## HSP90-4 Heat shock protein 90-4, Arabidopsis thaliana

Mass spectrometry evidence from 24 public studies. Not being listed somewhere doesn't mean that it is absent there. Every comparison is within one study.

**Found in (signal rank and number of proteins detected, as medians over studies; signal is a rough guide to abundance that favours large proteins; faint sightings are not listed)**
* root | rank 190 of 6600 (5 studies, 16 to 2000)
* shoot | rank 370 of 6000 (3 studies, 140 to 610)
* seedling | rank 500 of 5200 (10 studies, middle half 150 to 1800)
* mature pollen | rank 870 of 3700 (1 study)
* cell suspension culture | rank 1700 of 4800 (1 study)
* leaf | rank 1400 of 2700 (2 studies, 480 to 2400)
* leaf epidermis | rank 1700 of 3700 (1 study)
* embryo | rank 1300 of 1900 (1 study)
* leaf epidermis (Arabidopsis thaliana with Fusarium graminearum) | rank 1900 of 3600 (1 study)
* whole plant | rank 4200 of 7700 (2 studies, 1700 to 6700)

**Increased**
* pNHP1 line vs wild type [leaves of 28-day-old Arabidopsis thaliana plants]: 2.2x (n=3)
* pNHP2 line vs wild type [leaves of 28-day-old Arabidopsis thaliana plants]: 2.1x (n=3)
* G. diazotrophicus PAL5 volatiles (21 days) vs no volatiles [roots of Arabidopsis thaliana seedlings]: quantified only in bacterial volatiles (n=3)